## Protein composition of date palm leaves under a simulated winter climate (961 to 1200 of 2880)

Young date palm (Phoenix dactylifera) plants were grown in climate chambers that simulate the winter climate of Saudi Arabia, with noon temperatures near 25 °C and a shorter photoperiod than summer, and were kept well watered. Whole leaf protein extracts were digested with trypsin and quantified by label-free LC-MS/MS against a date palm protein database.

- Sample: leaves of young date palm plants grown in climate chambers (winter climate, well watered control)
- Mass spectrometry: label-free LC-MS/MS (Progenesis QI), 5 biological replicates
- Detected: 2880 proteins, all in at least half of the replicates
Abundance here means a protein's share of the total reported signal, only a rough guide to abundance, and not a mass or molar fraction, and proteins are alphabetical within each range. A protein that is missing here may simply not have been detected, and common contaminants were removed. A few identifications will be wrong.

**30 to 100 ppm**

| id | description |
| --- | --- |
| XP_008775030.1 | cytochrome c oxidase subunit 5b-1, mitochondrial-like |
| XP_008775117.1 | 14-3-3-like protein |
| XP_008775490.1 | probable glutathione S-transferase parA |
| XP_008775593.1 | hypersensitive-induced response protein 1-like |
| XP_008775596.1 | hypersensitive-induced response protein 1 |
| XP_008775711.1 | ATP-dependent Clp protease proteolytic subunit-related protein 1, chloroplastic |
| XP_008775907.1 | uncharacterized protein OsI_027940-like |
| XP_008775942.1 | proline--tRNA ligase, chloroplastic/mitochondrial isoform X1 |
| XP_008776219.1 | protein STRICTOSIDINE SYNTHASE-LIKE 3-like |
| XP_008776254.1 | auxin-repressed 12.5 kDa protein |
| XP_008776546.1 | cathepsin B-like isoform X1 |
| XP_008776818.2 | aspartyl protease family protein At5g10770-like |
| XP_008776856.1 | serine hydroxymethyltransferase 4-like |
| XP_008776857.1 | adenosylhomocysteinase-like |
| XP_008776974.1 | transaldolase-like |
| XP_008777102.1 | early light-induced protein 1, chloroplastic-like |
| XP_008777671.2 | 36.4 kDa proline-rich protein-like, partial |
| XP_008777857.1 | senescence-associated protein DIN1-like |
| XP_008777882.1 | pyruvate kinase 1, cytosolic |
| XP_008778361.1 | glucose-1-phosphate adenylyltransferase large subunit 3, chloroplastic/amyloplastic-like, partial |
| XP_008778562.1 | 40S ribosomal protein S4-3-like |
| XP_008778671.1 | LOW QUALITY PROTEIN: photosynthetic NDH subunit of lumenal location 3, chloroplastic-like |
| XP_008779151.1 | uncharacterized protein LOC103698880 |
| XP_008779279.2 | glycine--tRNA ligase, mitochondrial 1-like, partial |
| XP_008779450.1 | spermidine synthase 1-like |
| XP_008779585.2 | zingipain-2-like |
| XP_008779629.2 | alcohol dehydrogenase class-3-like, partial |
| XP_008779837.1 | cysteine synthase-like |
| XP_008779985.1 | CBS domain-containing protein CBSX1, chloroplastic-like |
| XP_008780317.1 | inactive protein RESTRICTED TEV MOVEMENT 2-like, partial |
| XP_008780415.1 | actin, muscle, partial |
| XP_008780453.1 | EG45-like domain containing protein |
| XP_008780841.1 | thaumatin-like protein, partial |
| XP_008781229.1 | ubiquitin receptor RAD23d-like isoform X1 |
| XP_008781263.1 | chitin elicitor-binding protein |
| XP_008781441.1 | thioredoxin Y, chloroplastic-like |
| XP_008781455.1 | cationic peroxidase SPC4-like |
| XP_008781505.1 | serine/threonine-protein kinase SAPK7 |
| XP_008782032.1 | protein transport protein SEC31 homolog B-like |
| XP_008782055.1 | heat shock factor-binding protein 1 |
| XP_008782119.1 | inositol-3-phosphate synthase-like |
| XP_008782404.1 | peptidyl-prolyl cis-trans isomerase CYP26-2, chloroplastic |
| XP_008782440.1 | uncharacterized protein At4g28440-like |
| XP_008782474.1 | universal stress protein A-like protein |
| XP_008782897.1 | 60S ribosomal protein L31 |
| XP_008782898.2 | uncharacterized protein LOC103702309 isoform X1 |
| XP_008782988.1 | nuclear transcription factor Y subunit C-2-like |
| XP_008783449.1 | glycine-rich RNA-binding protein 2-like |
| XP_008783824.1 | vestitone reductase-like |
| XP_008783896.1 | protein DJ-1 homolog B-like |
| XP_008784644.1 | arginase 1, mitochondrial |
| XP_008785000.1 | trans-2-enoyl-CoA reductase, mitochondrial-like |
| XP_008785050.1 | aconitate hydratase, cytoplasmic-like |
| XP_008785194.1 | uncharacterized protein LOC103703915 isoform X2 |
| XP_008785199.1 | cytochrome c oxidase subunit 5b-2, mitochondrial-like |
| XP_008785235.1 | dolichyl-diphosphooligosaccharide--protein glycosyltransferase subunit 2-like |
| XP_008785315.1 | phosphoglycerate mutase-like protein 1 isoform X1 |
| XP_008785436.1 | alpha-glucan phosphorylase, H isozyme |
| XP_008785453.1 | 18.1 kDa class I heat shock protein-like |
| XP_008785861.1 | 40S ribosomal protein S10-1 |
| XP_008786137.1 | GTP-binding protein TypA/BipA homolog isoform X3 |
| XP_008786174.1 | uncharacterized protein LOC103704600 |
| XP_008786198.1 | uncharacterized protein LOC103704615 |
| XP_008786212.1 | ATP synthase subunit delta', mitochondrial-like |
| XP_008786284.1 | 50S ribosomal protein L19-1, chloroplastic-like |
| XP_008786557.1 | LOW QUALITY PROTEIN: uncharacterized protein LOC103704859 |
| XP_008786702.1 | protein SIEVE ELEMENT OCCLUSION B-like |
| XP_008786753.1 | 60S ribosomal protein L30-like |
| XP_008786859.1 | 10 kDa chaperonin-like |
| XP_008786862.1 | gamma carbonic anhydrase 1, mitochondrial-like |
| XP_008786915.1 | mitochondrial Rho GTPase 1-like isoform X1 |
| XP_008787289.1 | 60S ribosomal protein L6-like |
| XP_008787611.1 | rho GTPase-activating protein 5-like isoform X1 |
| XP_008787708.1 | transmembrane emp24 domain-containing protein p24delta9-like |
| XP_008787972.1 | ACT domain-containing protein ACR12-like |
| XP_008788086.1 | 40S ribosomal protein S15a |
| XP_008788127.1 | putative uridine kinase C227.14 isoform X1 |
| XP_008788242.1 | ribonuclease 2 |
| XP_008788306.1 | 60S acidic ribosomal protein P2B-like |
| XP_008788509.1 | 10 kDa chaperonin-like |
| XP_008788546.1 | 6-phosphogluconate dehydrogenase, decarboxylating 1 |
| XP_008788573.1 | 4-diphosphocytidyl-2-C-methyl-D-erythritol kinase, chloroplastic |
| XP_008788618.1 | cold shock protein 2-like |
| XP_008788786.1 | uncharacterized methyltransferase At2g41040, chloroplastic |
| XP_008788846.1 | polyadenylate-binding protein 2-like |
| XP_008788874.1 | alpha-soluble NSF attachment protein-like |
| XP_008788991.1 | beta-hexosaminidase 1-like isoform X1 |
| XP_008789066.1 | 40S ribosomal protein S26-like |
| XP_008789091.1 | serine/threonine-protein phosphatase PP2A-2 catalytic subunit-like |
| XP_008789189.1 | beta-glucosidase 25 isoform X1 |
| XP_008789197.1 | thioredoxin-like 3-1, chloroplastic |
| XP_008789330.1 | dirigent protein 22-like |
| XP_008789775.1 | probable NAD(P)H dehydrogenase (quinone) FQR1-like 1 |
| XP_008790115.2 | LOW QUALITY PROTEIN: nudix hydrolase 3 |
| XP_008790132.1 | serine carboxypeptidase II-2 isoform X1 |
| XP_008790174.1 | probable mitochondrial saccharopine dehydrogenase-like oxidoreductase At5g39410 |
| XP_008790525.1 | plant UBX domain-containing protein 10 |
| XP_008790532.1 | photosystem II 5 kDa protein, chloroplastic-like |
| XP_008790917.1 | 14-3-3 protein 6 |
| XP_008791277.1 | cysteine synthase-like |
| XP_008791576.1 | adenosine kinase 2-like |
| XP_008791818.1 | 60S ribosomal protein L5-like |
| XP_008791981.1 | dehydrin COR410-like |
| XP_008791991.1 | RNA-binding protein Musashi homolog Rbp6-like |
| XP_008792222.1 | 3-oxoacyl-[acyl-carrier-protein] reductase 4 |
| XP_008792848.1 | LOW QUALITY PROTEIN: probable nucleoredoxin 1 |
| XP_008792935.1 | putative quinone-oxidoreductase homolog, chloroplastic |
| XP_008793473.1 | S-adenosylmethionine carrier 1, chloroplastic/mitochondrial-like |
| XP_008793478.1 | dehydrogenase/reductase SDR family member 12 |
| XP_008793697.1 | protein SIEVE ELEMENT OCCLUSION B-like |
| XP_008793730.1 | cytochrome b5-like |
| XP_008793741.1 | 40S ribosomal protein S7-like |
| XP_008794060.1 | methylmalonate-semialdehyde dehydrogenase [acylating], mitochondrial |
| XP_008794097.1 | profilin-like |
| XP_008794133.1 | flavonoid 3'-monooxygenase-like |
| XP_008794549.1 | LOW QUALITY PROTEIN: glutathione S-transferase DHAR2-like |
| XP_008794919.1 | nucleoside diphosphate kinase B-like |
| XP_008795166.1 | aspartyl protease 25 |
| XP_008795267.1 | cullin-associated NEDD8-dissociated protein 1-like |
| XP_008795630.1 | probable Xaa-Pro aminopeptidase P |
| XP_008795869.1 | pre-mRNA-processing-splicing factor 8A |
| XP_008795967.1 | calreticulin-like |
| XP_008796174.1 | nucleolar protein 56-like |
| XP_008796391.1 | sulfofructose kinase-like isoform X1 |
| XP_008796399.1 | eIF-2-alpha kinase activator GCN1 |
| XP_008796400.1 | glutamyl-tRNA(Gln) amidotransferase subunit B, chloroplastic/mitochondrial |
| XP_008796450.1 | 40S ribosomal protein S15-like |
| XP_008796609.1 | thioredoxin H1-like |
| XP_008796684.1 | uncharacterized protein LOC103712072 |
| XP_008796686.1 | probable succinyl-CoA ligase |
| XP_008796785.1 | ferredoxin--NADP reductase, embryo isozyme, chloroplastic |
| XP_008797072.1 | proline iminopeptidase isoform X1 |
| XP_008797096.1 | multiple organellar RNA editing factor 8, chloroplastic/mitochondrial-like |
| XP_008797179.1 | heat shock protein 83-like |
| XP_008797191.1 | probable protein disulfide-isomerase A6 |
| XP_008797193.1 | succinate dehydrogenase [ubiquinone] iron-sulfur subunit 1, mitochondrial-like |
| XP_008797336.1 | cysteine synthase |
| XP_008797434.2 | probable protein disulfide-isomerase A6 |
| XP_008797519.1 | aspartic proteinase oryzasin-1-like |
| XP_008797841.1 | alpha-xylosidase 1 |
| XP_008798187.1 | mannose-specific lectin 3-like |
| XP_008798212.1 | calmodulin |
| XP_008798214.1 | glutamyl-tRNA(Gln) amidotransferase subunit A, chloroplastic/mitochondrial |
| XP_008798225.1 | dehydrin COR410-like |
| XP_008799099.1 | 40S ribosomal protein S12 |
| XP_008799111.1 | beta-galactosidase isoform X4 |
| XP_008799406.1 | uncharacterized protein LOC103714053 |
| XP_008799426.2 | light-induced protein, chloroplastic-like |
| XP_008799583.1 | nucleoside diphosphate kinase 3-like |
| XP_008799765.1 | mitochondrial-processing peptidase subunit alpha-like |
| XP_008799788.1 | phosphoglucan, water dikinase, chloroplastic-like |
| XP_008799960.1 | NADH dehydrogenase [ubiquinone] flavoprotein 1, mitochondrial isoform X2 |
| XP_008800315.1 | protoporphyrinogen oxidase, chloroplastic |
| XP_008800499.1 | fructose-bisphosphate aldolase-lysine N-methyltransferase, chloroplastic isoform X1 |
| XP_008800558.1 | uncharacterized protein LOC103714891 |
| XP_008800672.1 | 60S acidic ribosomal protein P1-like |
| XP_008800927.1 | ATP synthase subunit beta, mitochondrial |
| XP_008801015.1 | UBP1-associated protein 2B-like |
| XP_008801240.1 | uncharacterized protein LOC103715403 isoform X1 |
| XP_008801251.1 | pre-mRNA-processing factor 19-like |
| XP_008801330.1 | uncharacterized protein LOC103715476 |
| XP_008801495.1 | 30S ribosomal protein S20, chloroplastic |
| XP_008801595.1 | hsp70-binding protein 1-like |
| XP_008801780.1 | heat shock protein 83 |
| XP_008801837.1 | chlorophyll a-b binding protein 7, chloroplastic-like |
| XP_008802022.1 | threonine--tRNA ligase, mitochondrial 1 |
| XP_008802342.2 | 26S proteasome non-ATPase regulatory subunit 8 homolog A |
| XP_008802359.1 | 2,3-dimethylmalate lyase |
| XP_008802738.1 | protein TRIGALACTOSYLDIACYLGLYCEROL 2, chloroplastic-like |
| XP_008802752.1 | uncharacterized protein LOC103716503 |
| XP_008802787.1 | coatomer subunit alpha-1 |
| XP_008802994.1 | 50S ribosomal protein L6, chloroplastic |
| XP_008803137.1 | proteasome subunit alpha type-2-A |
| XP_008803399.1 | uncharacterized protein LOC103716958 isoform X2 |
| XP_008803638.1 | proteasome subunit beta type-7-B-like |
| XP_008803686.1 | adenosylhomocysteinase |
| XP_008803972.1 | peroxisomal acyl-coenzyme A oxidase 1-like |
| XP_008803997.1 | proteasome subunit beta type-1 |
| XP_008804086.1 | putative 4-hydroxy-4-methyl-2-oxoglutarate aldolase 2 |
| XP_008804135.1 | LOW QUALITY PROTEIN: malonyl CoA-acyl carrier protein transacylase |
| XP_008804147.1 | macrophage migration inhibitory factor homolog isoform X1 |
| XP_008804607.1 | peptidyl-prolyl cis-trans isomerase FKBP18, chloroplastic isoform X1 |
| XP_008804649.1 | protein PLASTID MOVEMENT IMPAIRED 1 |
| XP_008804774.1 | probable lactoylglutathione lyase, chloroplastic isoform X1 |
| XP_008804930.1 | ubiquitin-activating enzyme E1 1-like |
| XP_008805113.1 | vignain-like |
| XP_008805161.1 | eukaryotic translation initiation factor 3 subunit M-like |
| XP_008805470.1 | zinc finger CCCH domain-containing protein 31-like |
| XP_008805479.1 | 26S proteasome non-ATPase regulatory subunit 13 homolog B-like |
| XP_008805888.1 | tuliposide A-converting enzyme 2, chloroplastic-like |
| XP_008806100.2 | uncharacterized protein LOC103718878 |
| XP_008806282.1 | ATP synthase subunit beta, mitochondrial-like |
| XP_008806418.1 | CBS domain-containing protein CBSCBSPB1-like isoform X1 |
| XP_008806855.1 | acetyl-coenzyme A carboxylase carboxyl transferase subunit alpha, chloroplastic-like |
| XP_008806887.1 | remorin |
| XP_008807054.1 | haloalkane dehalogenase |
| XP_008807062.1 | 36.4 kDa proline-rich protein-like |
| XP_008807137.1 | heavy metal-associated isoprenylated plant protein 26-like |
| XP_008807249.1 | uncharacterized protein LOC103719676 |
| XP_008807289.1 | syntaxin-132-like |
| XP_008807527.1 | ribulose-1,5 bisphosphate carboxylase/oxygenase large subunit N-methyltransferase, chloroplastic-like |
| XP_008807556.1 | probable aspartyl aminopeptidase isoform X1 |
| XP_008807875.1 | ATPase 11, plasma membrane-type |
| XP_008807925.1 | KH domain-containing protein HEN4-like |
| XP_008808433.1 | hypersensitive-induced response protein 1 |
| XP_008808636.1 | endoplasmin homolog |
| XP_008808747.1 | indole-3-glycerol phosphate synthase, chloroplastic-like |
| XP_008809029.1 | 3-hydroxyisobutyryl-CoA hydrolase-like protein 3, mitochondrial isoform X1 |
| XP_008809082.1 | 3'-N-debenzoyl-2'-deoxytaxol N-benzoyltransferase-like |
| XP_008809948.1 | basic transcription factor 3-like |
| XP_008810145.1 | heat shock 70 kDa protein 8 isoform X1 |
| XP_008810860.1 | ABC transporter I family member 6, chloroplastic-like |
| XP_008810865.1 | 60S ribosomal protein L10-like |
| XP_008811572.1 | uncharacterized protein Os08g0359500-like |
| XP_008811958.1 | proteasome subunit alpha type-3 |
| XP_008812049.1 | glutamate dehydrogenase isoform X1 |
| XP_008812536.1 | 50S ribosomal protein L13, chloroplastic |
| XP_008812614.1 | uncharacterized protein LOC103723473 |
| XP_008812650.1 | protein THYLAKOID FORMATION1, chloroplastic-like |
| XP_008812712.1 | protein LOW PSII ACCUMULATION 3, chloroplastic isoform X1 |
| XP_008813303.1 | universal stress protein PHOS32-like |
| XP_008813532.1 | LOW QUALITY PROTEIN: ureidoglycolate hydrolase |
| XP_008813786.1 | uncharacterized protein LOC103724337 |
| XP_017696248.1 | alanine--tRNA ligase-like |
| XP_017696251.1 | histone H1-like |
| XP_017696773.1 | LOW QUALITY PROTEIN: mitotic checkpoint protein BUB3.3 |
| XP_017697717.1 | isoleucine--tRNA ligase, chloroplastic/mitochondrial isoform X1 |
| XP_017697801.1 | LOW QUALITY PROTEIN: uncharacterized protein LOC103705328 |
| XP_017698159.1 | 2-C-methyl-D-erythritol 4-phosphate cytidylyltransferase, chloroplastic |
| XP_017698269.1 | 1,4-alpha-glucan-branching enzyme 1, chloroplastic/amyloplastic |
| XP_017698370.1 | translation initiation factor IF-3 |
| XP_017698438.1 | pentatricopeptide repeat-containing protein At4g16390, chloroplastic-like |
| XP_017698947.1 | SCAR-like protein 2 |
| XP_017699400.1 | ornithine carbamoyltransferase, chloroplastic-like |
| XP_017699420.1 | LOW QUALITY PROTEIN: acylamino-acid-releasing enzyme 1 |
| XP_017701630.1 | class I heat shock protein-like |
| YP_003540989.1 | NADH-plastoquinone oxidoreductase 49 kDa subunit (chloroplast) |
| YP_003540990.1 | 30S ribosomal protein S15 (chloroplast) |
| YP_005090362.1 | apocytochrome b (mitochondrion) |
| YP_005090366.1 | NADH dehydrogenase subunit 7 (mitochondrion) |